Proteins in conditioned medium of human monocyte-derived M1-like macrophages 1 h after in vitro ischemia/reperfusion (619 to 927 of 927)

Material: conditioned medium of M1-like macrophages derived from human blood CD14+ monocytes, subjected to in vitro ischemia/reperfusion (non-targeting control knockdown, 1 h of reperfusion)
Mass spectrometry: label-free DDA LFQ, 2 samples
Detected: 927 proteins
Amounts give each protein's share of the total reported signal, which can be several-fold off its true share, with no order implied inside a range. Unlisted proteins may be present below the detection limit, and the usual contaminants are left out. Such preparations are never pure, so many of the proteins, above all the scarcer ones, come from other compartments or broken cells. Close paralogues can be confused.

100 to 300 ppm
symbol	protein_id	protein	usual_location
ACAN	P16112	Aggrecan core protein	secreted and extracellular space
ACE	P12821	Angiotensin-converting enzyme	cell membrane and cytoplasm
ADSS2	P30520	Adenylosuccinate synthetase isozyme 2	cytoplasm and mitochondrion
AGL	P35573	Glycogen debranching enzyme	cytoplasm
AMPD3	Q01432	AMP deaminase 3	
ATG7	O95352	Ubiquitin-like modifier-activating enzyme ATG7	cytoplasm and preautophagosomal structure
BLMH	Q13867	Bleomycin hydrolase	cytoplasm and cytoplasmic granule
BZW1	Q7L1Q6	eIF5-mimic protein 2	
CAST	P20810	Calpastatin	
CDA	P32320	Cytidine deaminase	
CLU	P10909	Clusterin	secreted and cytoplasm
COPB2	P35606	Coatomer subunit beta'	cytoplasm and cytosol
COPE	O14579	Coatomer subunit epsilon	cytoplasm and Golgi
COPG1	Q9Y678	Coatomer subunit gamma-1	cytoplasm and Golgi
COPZ1	P61923	Coatomer subunit zeta-1	cytoplasm and Golgi
CTTN	Q14247	Src substrate cortactin	cytoplasm and cytoskeleton
DARS1	P14868	Aspartate--tRNA ligase, cytoplasmic	cytoplasm and cytosol
DBNL	Q9UJU6	Drebrin-like protein	cytoplasm and cytoskeleton
DCTN1	Q14203	Dynactin subunit 1	cytoplasm and cytoskeleton
DCTN2	Q13561	Dynactin subunit 2	cytoplasm and cytoskeleton
DDX3X	O00571	ATP-dependent RNA helicase DDX3X	cell membrane and nucleus
DNM2	P50570	Dynamin-2	cytoplasm and cytoskeleton
DNPH1	O43598	5-hydroxymethyl-dUMP N-hydrolase	cytoplasm and nucleus
DYNLL1/DYNLL2	P63167	Dynein light chain 1, cytoplasmic	cytoplasm and cytoskeleton
EEA1	Q15075	Early endosome antigen 1	cytoplasm and early endosome membrane
EIF2S2	P20042	Eukaryotic translation initiation factor 2 subunit 2	cytoplasm and cytosol
EIF3A	Q14152	Eukaryotic translation initiation factor 3 subunit A	cytoplasm
EIF3C/EIF3CL	Q99613	Eukaryotic translation initiation factor 3 subunit C	cytoplasm
EIF3E	P60228	Eukaryotic translation initiation factor 3 subunit E	cytoplasm and nucleus
EIF3I	Q13347	Eukaryotic translation initiation factor 3 subunit I	cytoplasm
EIF4E	P06730	Eukaryotic translation initiation factor 4E	cytoplasm and p-body
EIF5	P55010	Eukaryotic translation initiation factor 5	cytoplasm
EIF6	P56537	Eukaryotic translation initiation factor 6	cytoplasm and nucleus
ERAP1	Q9NZ08	Endoplasmic reticulum aminopeptidase 1	endoplasmic reticulum
FAH	P16930	Fumarylacetoacetase	
FKBP5	Q13451	Peptidyl-prolyl cis-trans isomerase FKBP5	cytoplasm and nucleus
FLII	Q13045	Protein flightless-1 homolog	nucleus and cytoplasm
GATD3	P0DPI2	Glutamine amidotransferase-like class 1 domain-containing protein 3, mitochondrial	mitochondrion
GLUD1/GLUD2	P00367	Glutamate dehydrogenase 1, mitochondrial	mitochondrion and endoplasmic reticulum
GNPDA1	P46926	Glucosamine-6-phosphate deaminase 1	cytoplasm
GPC4	O75487	Glypican-4	cell membrane and secreted
GPD1	P21695	Glycerol-3-phosphate dehydrogenase [NAD(+)], cytoplasmic	cytoplasm
HARS1	P12081	Histidine--tRNA ligase, cytoplasmic	cytoplasm
HNRNPM	P52272	Heterogeneous nuclear ribonucleoprotein M	nucleus and nucleolus
HSPE1	P61604	10 kDa heat shock protein, mitochondrial	mitochondrion
IDI1	Q13907	Isopentenyl-diphosphate Delta-isomerase 1	peroxisome
IFIT1	P09914	Antiviral innate immune response effector IFIT1	cytoplasm
IFIT3	O14879	Interferon-induced protein with tetratricopeptide repeats 3	cytoplasm and mitochondrion
IMPA1	P29218	Inositol monophosphatase 1	cytoplasm
ITGB1	P05556	Integrin beta-1	cell membrane and cell projection
LILRB4	Q8NHJ6	Leukocyte immunoglobulin-like receptor subfamily B member 4	cell membrane
LIPA	P38571	Lysosomal acid lipase/cholesteryl ester hydrolase	lysosome
MARCKS	P29966	Myristoylated alanine-rich C-kinase substrate	cell membrane and cytoplasm
MYO1C	O00159	Unconventional myosin-Ic	cytoplasm and nucleus
NACA	Q13765	Nascent polypeptide-associated complex subunit alpha	cytoplasm and nucleus
NEDD4	P46934	E3 ubiquitin-protein ligase NEDD4	cytoplasm and nucleus
NIT2	Q9NQR4	Omega-amidase NIT2	cytoplasm
NSF	P46459	Vesicle-fusing ATPase	cytoplasm
OAS2	P29728	2'-5'-oligoadenylate synthase 2	cytoplasm and perinuclear region
OLA1	Q9NTK5	Obg-like ATPase 1	cytoplasm and nucleus
PCMT1	P22061	Protein-L-isoaspartate(D-aspartate) O-methyltransferase	cytoplasm and cytosol
PECAM1	P16284	Platelet endothelial cell adhesion molecule	cell membrane and membrane raft
PFKP	Q01813	ATP-dependent 6-phosphofructokinase, platelet type	cytoplasm
PGM1	P36871	Phosphoglucomutase-1	cytoplasm
PKP1	Q13835	Plakophilin-1	cell junction and desmosome
PLXDC2	Q6UX71	Plexin domain-containing protein 2	membrane
PMM2	O15305	Phosphomannomutase 2	cytoplasm
PREP	P48147	Prolyl endopeptidase	cytoplasm
PRKCSH	P14314	Glucosidase 2 subunit beta	endoplasmic reticulum
PSMB5	P28074	Proteasome subunit beta type-5	cytoplasm and nucleus
PSMC2	P35998	26S proteasome regulatory subunit 7	cytoplasm
PSMC5	P62195	26S proteasome regulatory subunit 8	cytoplasm and nucleus
PSMD11	O00231	26S proteasome non-ATPase regulatory subunit 11	nucleus and cytoplasm
PTPA	Q15257	Serine/threonine-protein phosphatase 2A activator	cytoplasm and nucleus
PYGB	P11216	Glycogen phosphorylase, brain form	
QARS1	P47897	Glutamine--tRNA ligase	cytoplasm and cytosol
RAB5C	P51148	Ras-related protein Rab-5C	cell membrane and early endosome membrane
RABGGTA	Q92696	Geranylgeranyl transferase type-2 subunit alpha	
RFTN1	Q14699	Raftlin	cell membrane and cytoplasm
ROCK1	Q13464	Rho-associated protein kinase 1	cytoplasm and cytoskeleton
RP2	O75695	Protein XRP2	cell membrane and cell projection
RPL36	Q9Y3U8	Large ribosomal subunit protein eL36	cytoplasm and cytosol
RPS15A	P62244	Small ribosomal subunit protein uS8	cytoplasm and nucleus
RPS23	P62266	Small ribosomal subunit protein uS12	cytoplasm and cytosol
RPS7	P62081	Small ribosomal subunit protein eS7	cytoplasm and cytoskeleton
RRBP1	Q9P2E9	Ribosome-binding protein 1	endoplasmic reticulum
SDCBP	O00560	Syntenin-1	cell junction and focal adhesion
SEPTIN11	Q9NVA2	Septin-11	cytoplasm and cytoskeleton
SFPQ	P23246	Splicing factor, proline- and glutamine-rich	nucleus and cytoplasm
SKP1	P63208	S-phase kinase-associated protein 1	
SNX3	O60493	Sorting nexin-3	early endosome and cytoplasmic vesicle
STXBP2	Q15833	Syntaxin-binding protein 2	
SUB1	P53999	Activated RNA polymerase II transcriptional coactivator p15	nucleus
TAOK3	Q9H2K8	Serine/threonine-protein kinase TAO3	cytoplasm and cell membrane
TIGAR	Q9NQ88	Fructose-2,6-bisphosphatase TIGAR	cytoplasm and nucleus
TNS3	Q68CZ2	Tensin-3	cell junction and focal adhesion
TPD52L2	O43399	Tumor protein D54	
TRIM25	Q14258	E3 ubiquitin/ISG15 ligase TRIM25	cytoplasm and stress granule
TTLL12	Q14166	Tubulin--tyrosine ligase-like protein 12	cytoplasm and midbody
TXNL1	O43396	Thioredoxin-like protein 1	cytoplasm and nucleus
UFM1	P61960	Ubiquitin-fold modifier 1	nucleus and cytoplasm
USP14	P54578	Ubiquitin carboxyl-terminal hydrolase 14	cytoplasm and cell membrane
VPS26A	O75436	Vacuolar protein sorting-associated protein 26A	cytoplasm and endosome membrane
XPO1	O14980	Exportin-1	cytoplasm and nucleus

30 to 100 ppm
gene_name	accession	protein_name	usual_location
AARS1	P49588	Alanine--tRNA ligase, cytoplasmic	cytoplasm and nucleus
ABCC1	P33527	Multidrug resistance-associated protein 1	cell membrane and basolateral cell membrane
ABCE1	P61221	ATP-binding cassette sub-family E member 1	cytoplasm and mitochondrion
ABHD14B	Q96IU4	Putative protein-lysine deacylase ABHD14B	cytoplasm and nucleus
ABR	Q12979	Active breakpoint cluster region-related protein	cell projection and dendritic spine
ACP1	P24666	Low molecular weight phosphotyrosine protein phosphatase	cytoplasm
ADA2	Q9NZK5	Adenosine deaminase 2	secreted
ADAMDEC1	O15204	ADAM DEC1	secreted
AHCYL1	O43865	S-adenosylhomocysteine hydrolase-like protein 1	endoplasmic reticulum and cytoplasm
AHSA1	O95433	Activator of 90 kDa heat shock protein ATPase homolog 1	cytoplasm and cytosol
AIMP1	Q12904	Aminoacyl tRNA synthase complex-interacting multifunctional protein 1	nucleus and cytoplasm
ALOX5AP	P20292	Arachidonate 5-lipoxygenase-activating protein	nucleus and endoplasmic reticulum
AP1G1	O43747	AP-1 complex subunit gamma-1	Golgi and cytoplasmic vesicle
AP2A1	O95782	AP-2 complex subunit alpha-1	cell membrane and membrane
APOBR	Q0VD83	Apolipoprotein B receptor	cell membrane
APOL2	Q9BQE5	Apolipoprotein L2	cytoplasm
ARCN1	P48444	Coatomer subunit delta	cytoplasm and Golgi
ARF6	P62330	ADP-ribosylation factor 6	cytoplasm and cytosol
ARHGAP1	Q07960	Rho GTPase-activating protein 1	cytoplasm
ARRB1	P49407	Beta-arrestin-1	cytoplasm and nucleus
ATP2B4	P23634	Plasma membrane calcium-transporting ATPase 4	cell membrane and cell projection
ATP6V1C1	P21283	V-type proton ATPase subunit C 1	cytoplasmic vesicle and secretory vesicle
BID	P55957	BH3-interacting domain death agonist	cytoplasm and mitochondrion
C11orf54	Q9H0W9	Ester hydrolase C11orf54	nucleus and cytoplasm
C1QB	P02746	Complement C1q subcomponent subunit B	secreted and cell surface
CAB39	Q9Y376	Calcium-binding protein 39	cytoplasm
CAPN1	P07384	Calpain-1 catalytic subunit	cytoplasm and cell membrane
CAPRIN1	Q14444	Caprin-1	cytoplasm and cytoplasmic ribonucleoprotein granule
CD14	P08571	Monocyte differentiation antigen CD14	cell membrane and secreted
CD300LF	Q8TDQ1	CMRF35-like molecule 1	cell membrane
CIAO1	O76071	Probable cytosolic iron-sulfur protein assembly protein CIAO1	cytoplasm
CLIC2	O15247	Chloride intracellular channel protein 2	cytoplasm and membrane
COLGALT1	Q8NBJ5	Procollagen galactosyltransferase 1	endoplasmic reticulum
COPB1	P53618	Coatomer subunit beta	cytoplasm and Golgi
CORO7	P57737	Coronin-7	Golgi and cytoplasmic vesicle
CREG1	O75629	Protein CREG1	secreted
CSE1L	P55060	Exportin-2	cytoplasm and nucleus
CST3	P01034	Cystatin-C	secreted
CUL2	Q13617	Cullin-2	nucleus
CZIB	Q9NWV4	CXXC motif containing zinc binding protein	
DAB2	P98082	Disabled homolog 2	cytoplasm and cytoplasmic vesicle
DBN1	Q16643	Drebrin	cytoplasm and cell projection
DNPEP	Q9ULA0	Aspartyl aminopeptidase	cytoplasm
DPP7	Q9UHL4	Dipeptidyl peptidase 2	lysosome and cytoplasmic vesicle
DUSP3	P51452	Dual specificity protein phosphatase 3	nucleus and cytoplasm
DYNC1LI2	O43237	Cytoplasmic dynein 1 light intermediate chain 2	cytoplasm and cytoskeleton
EHD1	Q9H4M9	EH domain-containing protein 1	recycling endosome membrane and early endosome membrane
EHD4	Q9H223	EH domain-containing protein 4	early endosome membrane and recycling endosome membrane
EIF3D	O15371	Eukaryotic translation initiation factor 3 subunit D	cytoplasm
EIF3G	O75821	Eukaryotic translation initiation factor 3 subunit G	cytoplasm and nucleus
EIF3H	O15372	Eukaryotic translation initiation factor 3 subunit H	cytoplasm
EIF3J	O75822	Eukaryotic translation initiation factor 3 subunit J	cytoplasm
EIF3L	Q9Y262	Eukaryotic translation initiation factor 3 subunit L	cytoplasm
EIF4A2	Q14240	Eukaryotic initiation factor 4A-II	
EIF4B	P23588	Eukaryotic translation initiation factor 4B	
EIF4G1	Q04637	Eukaryotic translation initiation factor 4 gamma 1	cytoplasm and nucleus
EIF4H	Q15056	Eukaryotic translation initiation factor 4H	cytoplasm and perinuclear region
EML2	O95834	Echinoderm microtubule-associated protein-like 2	cytoplasm and cytoskeleton
EPB41L1	Q9H4G0	Band 4.1-like protein 1	cytoplasm and cytoskeleton
EPB41L3	Q9Y2J2	Band 4.1-like protein 3	cytoplasm and cytoskeleton
ERP29	P30040	Endoplasmic reticulum resident protein 29	endoplasmic reticulum and melanosome
ETF1	P62495	Eukaryotic peptide chain release factor subunit 1	cytoplasm
FAM107B	Q9H098	Protein FAM107B	
FKBP4	Q02790	Peptidyl-prolyl cis-trans isomerase FKBP4	cytoplasm and cytosol
FLNB	O75369	Filamin-B	cytoplasm and cell cortex
FNTA	P49354	Protein farnesyltransferase/geranylgeranyltransferase type-1 subunit alpha	
FUCA1	P04066	Tissue alpha-L-fucosidase	lysosome
G3BP1	Q13283	Ras GTPase-activating protein-binding protein 1	cytoplasm and cytosol
GANAB	Q14697	Neutral alpha-glucosidase AB	endoplasmic reticulum and Golgi
GART	P22102	Trifunctional purine biosynthetic protein adenosine-3	
GFUS	Q13630	GDP-L-fucose synthase	
GNAI3	P08754	Guanine nucleotide-binding protein G(i) subunit alpha-3	cytoplasm and cell membrane
H1-5	P16401	Histone H1.5	nucleus and chromosome
HK2	P52789	Hexokinase-2	mitochondrion and cytoplasm
HMGN1	P05114	Non-histone chromosomal protein HMG-14	nucleus and cytoplasm
HNRNPF	P52597	Heterogeneous nuclear ribonucleoprotein F	nucleus and nucleoplasm
HNRNPU	Q00839	Heterogeneous nuclear ribonucleoprotein U	nucleus and chromosome
HPRT1	P00492	Hypoxanthine-guanine phosphoribosyltransferase	cytoplasm
IGF2R	P11717	Cation-independent mannose-6-phosphate receptor	Golgi and endosome membrane
ILF2	Q12905	Interleukin enhancer-binding factor 2	nucleus and nucleolus
ILF3	Q12906	Interleukin enhancer-binding factor 3	nucleus and nucleolus
IPO5	O00410	Importin-5	cytoplasm and nucleus
IPO7	O95373	Importin-7	cytoplasm and nucleus
ISOC1	Q96CN7	Isochorismatase domain-containing protein 1	
ITPA	Q9BY32	Inosine triphosphate pyrophosphatase	cytoplasm
KCNAB2	Q13303	Voltage-gated potassium channel subunit beta-2	cytoplasm and membrane
KIF5B	P33176	Kinesin-1 heavy chain	cytoplasm and cytoskeleton
KPNA4	O00629	Importin subunit alpha-3	cytoplasm and nucleus
LAMP2	P13473	Lysosome-associated membrane glycoprotein 2	lysosome and endosome membrane
LGALS3BP	Q08380	Galectin-3-binding protein	secreted and extracellular space
LPXN	O60711	Leupaxin	cytoplasm and cell junction
LRP1	Q07954	Prolow-density lipoprotein receptor-related protein 1	cell membrane and membrane
LYPLA1	O75608	Acyl-protein thioesterase 1	cytoplasm and cell membrane
MICAL1	Q8TDZ2	[F-actin]-monooxygenase MICAL1	cytoplasm and cytoskeleton
MMP7	P09237	Matrilysin	secreted and extracellular space
MVD	P53602	Diphosphomevalonate decarboxylase	cytoplasm
MYO1E	Q12965	Unconventional myosin-Ie	cytoplasm and cytoskeleton
MYO1G	B0I1T2	Unconventional myosin-Ig	cell membrane and cell projection
NDRG1	Q92597	Protein NDRG1	cytoplasm and cytosol
NES	P48681	Nestin	
NIT1	Q86X76	Deaminated glutathione amidase	mitochondrion and cytoplasm
NQO2	P16083	Ribosyldihydronicotinamide dehydrogenase [quinone]	cytoplasm
NRP2	O60462	Neuropilin-2	membrane and secreted
NSFL1C	Q9UNZ2	NSFL1 cofactor p47	nucleus and Golgi
NUCB1	Q02818	Nucleobindin-1	Golgi and cytoplasm
OAS3	Q9Y6K5	2'-5'-oligoadenylate synthase 3	cytoplasm and nucleus
OXSR1	O95747	Serine/threonine-protein kinase OSR1	cytoplasm
PAK2	Q13177	Serine/threonine-protein kinase PAK 2	cytoplasm and nucleus
PARP4	Q9UKK3	Protein mono-ADP-ribosyltransferase PARP4	cytoplasm and nucleus
PCBP2	Q15366	Poly(rC)-binding protein 2	nucleus and cytoplasm
PCK2	Q16822	Phosphoenolpyruvate carboxykinase [GTP], mitochondrial	mitochondrion
PDCD10	Q9BUL8	Programmed cell death protein 10	cytoplasm and Golgi
PFDN2	Q9UHV9	Prefoldin subunit 2	nucleus and cytoplasm
PFDN6	O15212	Prefoldin subunit 6	
PGM3	O95394	Phosphoacetylglucosamine mutase	
PIR	O00625	Pirin	nucleus and cytoplasm
PLA2G7	Q13093	Platelet-activating factor acetylhydrolase	secreted and extracellular space
PLEKHO2	Q8TD55	Pleckstrin homology domain-containing family O member 2	
PPA1	Q15181	Inorganic pyrophosphatase	cytoplasm
PPIL3	Q9H2H8	Peptidyl-prolyl cis-trans isomerase-like 3	
PPP1CB	P62140	Serine/threonine-protein phosphatase PP1-beta catalytic subunit	cytoplasm and nucleus
PPP1R7	Q15435	Protein phosphatase 1 regulatory subunit 7	nucleus
PPP2R2A	P63151	Serine/threonine-protein phosphatase 2A 55 kDa regulatory subunit B alpha isoform	
PRKAR2A	P13861	cAMP-dependent protein kinase type II-alpha regulatory subunit	cytoplasm and cell membrane
PRKCD	Q05655	Protein kinase C delta type	cytoplasm and perinuclear region
PROCR	Q9UNN8	Endothelial protein C receptor	membrane
PSMC6	P62333	26S proteasome regulatory subunit 10B	cytoplasm and nucleus
PSMD12	O00232	26S proteasome non-ATPase regulatory subunit 12	
PSMD14	O00487	26S proteasome non-ATPase regulatory subunit 14	
PSMD4	P55036	26S proteasome non-ATPase regulatory subunit 4	
PSMD8	P48556	26S proteasome non-ATPase regulatory subunit 8	
PTBP1	P26599	Polypyrimidine tract-binding protein 1	nucleus
PTGR1	Q14914	Prostaglandin reductase 1	cytoplasm
PTPRE	P23469	Receptor-type tyrosine-protein phosphatase epsilon	cell membrane and cytoplasm
PYM1	Q9BRP8	Partner of Y14 and mago	cytoplasm and nucleus
RAB14	P61106	Ras-related protein Rab-14	recycling endosome and early endosome membrane
RAB8A	P61006	Ras-related protein Rab-8A	cell membrane and Golgi
RAD23A	P54725	UV excision repair protein RAD23 homolog A	nucleus
RBBP4	Q09028	Histone-binding protein RBBP4	nucleus and chromosome
RBMX/RBMXL1/RBMXL2	P38159	RNA-binding motif protein, X chromosome	nucleus
RENBP	P51606	N-acylglucosamine 2-epimerase	
RPL29	P47914	Large ribosomal subunit protein eL29	cytoplasm
RPL37A	P61513	Large ribosomal subunit protein eL43	cytoplasm
RPS10/RPS10P5	P46783	Small ribosomal subunit protein eS10	cytoplasm and nucleus
RPS17	P08708	Small ribosomal subunit protein eS17	cytoplasm and nucleus
RPS28	P62857	Small ribosomal subunit protein eS28	cytoplasm and cytosol
RPS5	P46782	Small ribosomal subunit protein uS7	cytoplasm and nucleus
SDSL	Q96GA7	Serine dehydratase-like	
SEC23A	Q15436	Protein transport protein Sec23A	cytoplasmic vesicle and copii-coated vesicle membrane
SEC31A	O94979	Protein transport protein Sec31A	cytoplasm and cytoplasmic vesicle
SEMA7A	O75326	Semaphorin-7A	cell membrane
SERPINB9	P50453	Serpin B9	cytoplasm
SMS	P52788	Spermine synthase	
SNAP23	O00161	Synaptosomal-associated protein 23	cell membrane and synapse
SNX1	Q13596	Sorting nexin-1	endosome membrane and Golgi
SNX5	Q9Y5X3	Sorting nexin-5	endosome and early endosome
SNX6	Q9UNH7	Sorting nexin-6	early endosome and early endosome membrane
SPP1	P10451	Osteopontin	secreted
SPR	P35270	Sepiapterin reductase	cytoplasm
SQOR	Q9Y6N5	Sulfide:quinone oxidoreductase, mitochondrial	mitochondrion
SRSF2	Q01130	Serine/arginine-rich splicing factor 2	nucleus and nucleoplasm
SRSF7	Q16629	Serine/arginine-rich splicing factor 7	nucleus and cytoplasm
SWAP70	Q9UH65	Switch-associated protein 70	cytoplasm and cell membrane
TARS1	P26639	Threonine--tRNA ligase 1, cytoplasmic	cytoplasm
TBCB	Q99426	Tubulin-folding cofactor B	cytoplasm and cytoskeleton
TMOD3	Q9NYL9	Tropomodulin-3	cytoplasm and cytoskeleton
TNPO1	Q92973	Transportin-1	cytoplasm and nucleus
TOM1	O60784	Target of Myb1 membrane trafficking protein	cytoplasm and endosome membrane
TPP2	P29144	Tripeptidyl-peptidase 2	cytoplasm and nucleus
TSN	Q15631	Translin	cytoplasm and nucleus
TTYH3	Q9C0H2	Protein tweety homolog 3	cell membrane
TUBB2A/TUBB2B	Q13885	Tubulin beta-2A chain	cytoplasm and cytoskeleton
TXNDC12	O95881	Thioredoxin domain-containing protein 12	endoplasmic reticulum
UBA7	P41226	Ubiquitin-like modifier-activating enzyme 7	cytoplasm and nucleus
UBE2V2	Q15819	Ubiquitin-conjugating enzyme E2 variant 2	
UGDH	O60701	UDP-glucose 6-dehydrogenase	
USO1	O60763	General vesicular transport factor p115	cytoplasm and cytosol
USP15	Q9Y4E8	Ubiquitin carboxyl-terminal hydrolase 15	cytoplasm and nucleus
WASF2	Q9Y6W5	Actin-binding protein WASF2	cytoplasm and cytoskeleton
WDFY4	Q6ZS81	WD repeat- and FYVE domain-containing protein 4	early endosome and endoplasmic reticulum
YARS1	P54577	Tyrosine--tRNA ligase, cytoplasmic	cytoplasm and nucleus

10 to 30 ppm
gene	accession	description	usual_location
ANXA7	P20073	Annexin A7	
APLP2	Q06481	Amyloid beta precursor like protein 2	cell membrane and nucleus
BTK	Q06187	Tyrosine-protein kinase BTK	cytoplasm and cell membrane
CERT1	Q9Y5P4	Ceramide transfer protein	cytoplasm and Golgi
COL6A3	P12111	Collagen alpha-3(VI) chain	secreted and extracellular space
CSDE1	O75534	Cold shock domain-containing protein E1	cytoplasm and stress granule
CSF1	P09603	Macrophage colony-stimulating factor 1	cell membrane and secreted
DPY30	Q9C005	Protein dpy-30 homolog	nucleus and Golgi
GCN1	Q92616	Stalled ribosome sensor GCN1	cytoplasm
GON7	Q9BXV9	EKC/KEOPS complex subunit GON7	nucleus
GSTM3/GSTM2/GSTM5	P21266	Glutathione S-transferase Mu 3	cytoplasm
IMPDH2	P12268	Inosine-5'-monophosphate dehydrogenase 2	cytoplasm and nucleus
KHDRBS1	Q07666	KH domain-containing, RNA-binding, signal transduction-associated protein 1	nucleus and cytoplasm
LXN	Q9BS40	Latexin	cytoplasm
MTAP	Q13126	S-methyl-5'-thioadenosine phosphorylase	cytoplasm and nucleus
NMT1	P30419	Glycylpeptide N-tetradecanoyltransferase 1	cytoplasm and cytosol
NRBP1	Q9UHY1	Nuclear receptor-binding protein	cytoplasm and cell cortex
PADI2	Q9Y2J8	Protein-arginine deiminase type-2	cytoplasm
PLCG2	P16885	1-phosphatidylinositol 4,5-bisphosphate phosphodiesterase gamma-2	membrane raft
POF1B	Q8WVV4	Protein POF1B	cell junction and tight junction
PRDX5	P30044	Peroxiredoxin-5, mitochondrial	mitochondrion and cytoplasm
SAE1	Q9UBE0	SUMO-activating enzyme subunit 1	nucleus
SH3BP1/BARGIN	Q9Y3L3	SH3 domain-binding protein 1	cell projection and cell junction
SPAG9	O60271	C-Jun-amino-terminal kinase-interacting protein 4	cytoplasm and perinuclear region